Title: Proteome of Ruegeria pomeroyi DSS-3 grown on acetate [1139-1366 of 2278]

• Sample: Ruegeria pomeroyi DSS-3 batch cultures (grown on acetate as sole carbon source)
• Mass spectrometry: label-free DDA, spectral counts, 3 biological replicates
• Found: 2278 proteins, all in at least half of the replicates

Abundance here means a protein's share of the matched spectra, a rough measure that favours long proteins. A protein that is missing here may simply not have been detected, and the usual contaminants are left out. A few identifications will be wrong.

Rank	Id	Name	Amount (%)
1139	SPO0452	Co-chaperone DjlA N-terminal domain-containing protein	0.02
1140	SPO1496	ABC transporter, permease protein	0.02
1141	SPO3667		0.02
1142	SPO3756	OmpA domain protein	0.02
1143	SPO2762	biotin--[biotin carboxyl-carrier protein] ligase	0.02
1144	SPO2337	Cytokinin riboside 5'-monophosphate phosphoribohydrolase	0.02
1145	SPO1770	Lipoprotein	0.02
1146	SPO0733	Esterase, putative	0.02
1147	SPO2912	Transcriptional regulator, merR family	0.02
1148	SPO2874		0.02
1149	SPO1762		0.02
1150	SPO1869	BolA family protein	0.02
1151	SPO0691		0.02
1152	ccmE1	Cytochrome c-type biogenesis protein CcmE 1	0.02
1153	SPO1310	Co-chaperone DjlA N-terminal domain-containing protein	0.02
1154	SPO1932	Nodulation protein E	0.02
1155	trmB	tRNA (guanine-N(7)-)-methyltransferase	0.02
1156	SPO2650	Methyltransferase, FkbM family	0.02
1157	SPO2750	Methyltransferase	0.02
1158	SPO1310a	DUF1330 domain-containing protein	0.02
1159	SPO0651	Sugar ABC transporter, ATP-binding protein	0.02
1160	SPO3298	DNA-binding response regulator	0.02
1161	SPO3088	OmpA family protein	0.02
1162	SPO3671	Muticopper oxidase domain protein	0.02
1163	SPO2639	Molybdopterin biosynthesis protein	0.02
1164	SPO3396	FAD dependent oxidoreductase/aminomethyl transferase	0.02
1165	SPO2036	histidine kinase	0.02
1166	tatB	Sec-independent protein translocase protein TatB	0.02
1167	apt	Adenine phosphoribosyltransferase	0.02
1168	SPO3112		0.019
1169	SPO0893		0.019
1170	SPO1737	Pirin domain protein	0.019
1171	SPO3655	Methyltransferase, putative	0.019
1172	SPO1776	Pyridine nucleotide-disulfide oxidoreductase family protein	0.019
1173	SPO2759	Hydrolase, NUDIX family	0.019
1174	SPO2793		0.019
1175	SPO3416	DNA translocase FtsK	0.019
1176	SPO2457		0.019
1177	SPO3836	Phosphodiester glycosidase domain-containing protein	0.019
1178	SPO3864	Glycosyltransferase 61 catalytic domain-containing protein	0.019
1179	SPO2781	Lipoprotein, putative	0.019
1180	SPO1805	Uncharacterized protein	0.019
1181	SPO0898	Glycosyl transferase CAP10 domain-containing protein	0.019
1182	SPO3219		0.019
1183	SPO0310		0.019
1184	SPOA0042	3-keto-5-aminohexanoate cleavage protein	0.019
1185	SPO3224		0.019
1186	SPO0248		0.019
1187	SPO1408		0.019
1188	SPO2787	Enoyl-CoA hydratase/isomerase family protein	0.019
1189	SPO2743	Metallo-beta-lactamase domain-containing protein	0.019
1190	SPO0794	Copper-translocating P-type ATPase	0.019
1191	SPOA0058		0.019
1192	SPOA0322	THUMP domain-containing protein	0.019
1193	SPO0556	UDP-glucose/GDP-mannose dehydrogenase family protein	0.019
1194	SPO0682	Monooxygenase family protein	0.019
1195	SPO0819	Amidohydrolase domain protein	0.019
1196	SPO0688	Adenylate/guanylate cyclase	0.019
1197	SPO0069	Hydrolase, carbon-nitrogen family	0.019
1198	SPO3157	Hydrolase, alpha/beta fold family	0.019
1199	SPO3819	ATPase, AFG1 family	0.019
1200	SPO3385	Glycosyl transferase, family 25	0.019
1201	SPO1465	TRAP dicarboxylate transporter, DctP subunit, putative	0.019
1202	SPO1953		0.019
1203	SPO3029	Serine--glyoxylate transaminase, putative	0.019
1204	SPOA0427	Transcriptional regulator, ArsR family	0.019
1205	SPO0954	YHS domain protein	0.019
1206	SPO2796		0.019
1207	SPO3455	Adenylate/guanylate cyclase	0.019
1208	SPO3638	Oxidoreductase, short chain dehydrogenase/reductase family	0.019
1209	SPO2062	DUF502 domain-containing protein	0.019
1210	SPO3108		0.019
1211	SPO2455		0.019
1212	SPO1792	DNA-binding protein, excisionase family	0.019
1213	SPO3350	Uncharacterized protein	0.019
1214	SPO2877	DUF4399 domain-containing protein	0.018
1215	SPOA0062	Aspartate racemase	0.018
1216	SPO0300	Uncharacterized protein	0.018
1217	SPO3814	Uncharacterized protein	0.018
1218	SPO2113	ATPase	0.018
1219	SPOA0231	Glycine betaine/proline ABC transporter, periplasmic substrate-binding protein	0.018
1220	SPO2987	Lipoprotein, putative	0.018
1221	SPO1920		0.018
1222	SPO3628	Acetyltransferase, GNAT family	0.018
1223	SPO1295	Aminotransferase, DegT/DnrJ/EryC1/StrS family	0.018
1224	SPO2025	Iron-sulfur cluster assembly transcription factor IscR, putative	0.018
1225	SPO3158		0.018
1226	SPO2511		0.018
1227	SPO2469	Nucleoside triphosphate pyrophosphohydrolase	0.018
1228	SPO2721	Uncharacterized protein	0.018
1229	SPO1108	DnaJ-like protein DjlA, putative	0.018
1230	SPO2332	Transporter, AcrB/AcrD/AcrF family	0.018
1231	SPO2690	Arsenite methyltransferase	0.018
1232	SPO1164	Transcription regulator AsnC/Lrp ligand binding domain-containing protein	0.018
1233	SPO3306	Glutathione S-transferase, putative	0.018
1234	SPO0895	Heat shock protein, Hsp20 family	0.018
1235	SPO0362	Type I secretion target repeat protein	0.018
1236	SPO2108	Methyltransferase	0.018
1237	SPO3534		0.018
1238	SPO2849	BolA protein, truncation	0.018
1239	SPO2289	Porin domain-containing protein	0.018
1240	SPO1907	Stringent starvation protein B	0.018
1241	SPO0642	Oxidoreductase, FAD-binding protein	0.018
1242	SPO3754	Methyltransferase domain-containing protein	0.018
1243	SPO0334		0.018
1244	SPO1037	Uncharacterized protein	0.018
1245	SPO2247		0.018
1246	SPO1257	glutathione transferase	0.018
1247	SPO0920	Efflux transporter, RND family, MFP subunit	0.018
1248	SPO1751	Uncharacterized protein	0.017
1249	SPO1959	Acetoacetyl-CoA synthase	0.017
1250	SPO3538		0.017
1251	SPO1901	YCII-related domain-containing protein	0.017
1252	SPO1918		0.017
1253	hisA2	1-(5-phosphoribosyl)-5-[(5-phosphoribosylamino)methylideneamino] imidazole-4-carboxamide isomerase 2	0.017
1254	SPO3650	Adenylate/guanylate cyclase	0.017
1255	SPO1955		0.017
1256	SPO1451	Aromatic 1,2-dioxygenase, alpha subunit	0.017
1257	SPO0298	3-methylmercaptopropionyl-CoA dehydrogenase	0.017
1258	SPO2561	3-oxo-tetronate kinase	0.017
1259	SPO0765	Glutamine synthetase family protein	0.017
1260	SPO1881	Cytochrome c-type biogenesis protein	0.017
1261	SPO0600		0.017
1262	SPO2355		0.017
1263	SPOA0005	Lipoprotein, putative	0.017
1264	SPO1960	Beta-lactamase	0.017
1265	SPO0669	ATP phosphoribosyltransferase	0.017
1266	SPO0288		0.017
1267	SPO0894	DUF465 domain-containing protein	0.017
1268	SPO0541	histidine kinase	0.017
1269	SPO0608	Sugar ABC transporter, periplasmic sugar-binding protein	0.017
1270	SPO0813	L-lactate dehydrogenase, putative	0.017
1271	SPO1842	Transcriptional regulator, GntR family	0.017
1272	SPO2742	Hydrolase, TatD family	0.016
1273	SPOA0140		0.016
1274	truB	tRNA pseudouridine synthase B	0.016
1275	uvrC	UvrABC system protein C	0.016
1276	SPO2473	(S)-2-haloacid dehalogenase	0.016
1277	SPO0374	Transmembrane protein	0.016
1278	SPO2037	NOL1/NOP2/sun family protein	0.016
1279	ctaA	Heme A synthase	0.016
1280	SPO3474	Polyamine ABC transporter, permease protein	0.016
1281	SPO0077		0.016
1282	SPO2953	Ser/Thr protein phosphatase family protein	0.016
1283	SPO2007	Spermidine/putrescine ABC transporter, periplasmic substrate-binding protein	0.016
1284	SPO2672	ABC transporter, ATP-binding protein	0.016
1285	SPO2084	Uncharacterized protein	0.016
1286	SPO2889		0.016
1287	SPO3847	ABC transporter, ATP-binding protein	0.016
1288	SPO1624	DNA-binding response regulator	0.016
1289	SPO0365	DUF1989 domain-containing protein	0.016
1290	SPO1096	Lipoprotein, putative	0.016
1291	SPO1499	Hydrolase, alpha/beta fold family	0.016
1292	SPO1749		0.016
1293	SPO2211	Acyl-CoA dehydrogenase	0.016
1294	SPO0250	Histone deacetylase family protein	0.016
1295	SPO1841	BadF/BadG/BcrA/BcrD ATPase family protein	0.016
1296	SPO2954	5-formyltetrahydrofolate cyclo-ligase	0.016
1297	SPOA0088	Uncharacterized protein	0.016
1298	SPO3811	Peptidase M23 domain-containing protein	0.016
1299	SPO0402		0.016
1300	SPO0506		0.016
1301	SPO3231		0.016
1302	SPO2906	DUF1330 domain-containing protein	0.016
1303	SPO0868	Outer membrane protein, OMP85 family	0.016
1304	dnaA	Chromosomal replication initiator protein DnaA	0.016
1305	SPO1880		0.016
1306	SPO2629	C4-dicarboxylate transport transcriptional regulatory protein	0.016
1307	SPO3642	ABC transporter, ATP-binding protein	0.016
1308	SPO3145	GumN family protein	0.016
1309	SPO3634		0.016
1310	SPO1754		0.016
1311	SPO3433	Lipoprotein, putative	0.015
1312	SPO3243		0.015
1313	SPO2505	Deoxyguanosinetriphosphate triphosphohydrolase-like protein	0.015
1314	SPO0872	Chitooligosaccharide deacetylase	0.015
1315	SPO0258	Transcriptional regulator, AraC family	0.015
1316	SPO0587	FAD dependent oxidoreductase domain-containing protein	0.015
1317	SPO3686	Hydroxypyruvate/pyruvate aldolase	0.015
1318	SPO1129	DNA-3-methyladenine glycosylase I	0.015
1319	SPO1185	Uncharacterized protein	0.015
1320	SPO1728	Esterase, putative	0.015
1321	SPO0301	Glycerophosphoryl diester phosphodiesterase family protein	0.015
1322	SPO3523		0.015
1323	rpsU	Small ribosomal subunit protein bS21	0.015
1324	tpiA	Triosephosphate isomerase	0.015
1325	SPO2454	Permease, YjgP/YjgQ family	0.015
1326	SPO0586	[acyl-carrier-protein] S-malonyltransferase	0.015
1327	SPO0866	Gamma-glutamyltranspeptidase, putative	0.015
1328	SPO1744	Sarcosine oxidase subunit beta	0.015
1329	SPO2161	Hedgehog/Intein (Hint) domain-containing protein	0.015
1330	SPO2610	Porin domain-containing protein	0.015
1331	SPO3247	Acetyltransferase, GNAT family	0.015
1332	SPOA0437		0.015
1333	SPO0616	Oxidoreductase, zinc-binding dehydrogenase family	0.015
1334	SPO1814	TRAP dicarboxylate transporter, DctP subunit, putative	0.015
1335	SPO2933	CENP-V/GFA domain-containing protein	0.015
1336	SPO1301	Glutamine amidotransferase, class I	0.015
1337	SPOA0087a	Esterase-lipase	0.015
1338	SPO0415	D-isomer specific 2-hydroxyacid dehydrogenase family protein	0.015
1339	rpmG	Large ribosomal subunit protein bL33	0.015
1340	SPO3689	Transcriptional regulator, MarR family	0.015
1341	SPO3302	DUF1330 domain-containing protein	0.015
1342	SPO0161	DNA-binding response regulator, LuxR family	0.015
1343	SPO1016	Glycosyl transferase family 2	0.015
1344	SPO1383		0.015
1345	SPO2500		0.015
1346	SPO0286	Aspartate carbamoyltransferase catalytic subunit	0.015
1347	SPO1369	Transcriptional regulator, GntR family	0.015
1348	SPO2087		0.015
1349	SPO1980	L-ornithine N(alpha)-acyltransferase	0.015
1350	hslV	ATP-dependent protease subunit HslV	0.015
1351	SPO3391	Alpha-1,2-fucosyltransferase, putative	0.015
1352	xylA	Xylose isomerase	0.015
1353	lpxD	UDP-3-O-acylglucosamine N-acyltransferase	0.015
1354	SPO1583	DNA-binding protein, putative	0.015
1355	SPO2518	Luciferase-like monooxygenase	0.015
1356	SPO3245		0.015
1357	SPO3297	histidine kinase	0.015
1358	SPO3422	ATP-dependent protease La domain protein	0.015
1359	SPO3174	DUF2125 domain-containing protein	0.015
1360	SPO3764	Glutathione S-transferase family protein	0.015
1361	SPO3191	Aldehyde dehydrogenase family protein	0.015
1362	SPO3094	Lipoprotein, putative	0.015
1363	rnc	Ribonuclease 3	0.014
1364	SPO0844	Cellulose-binding domain protein	0.014
1365	SPO0870	Transcriptional regulator, LysR family	0.014
1366	SPO0270	Glutathione S-transferase family protein	0.014